Uncharacterized protein At3g14900 (EMB3120), Arabidopsis thaliana

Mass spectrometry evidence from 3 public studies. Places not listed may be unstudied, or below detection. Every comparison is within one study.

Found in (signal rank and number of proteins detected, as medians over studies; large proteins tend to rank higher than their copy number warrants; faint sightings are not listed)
seedling  no. 3700 of 6800 (1 study)
seed  no. 5400 of 7800 (1 study)
whole plant  no. 6500 of 10000 (1 study)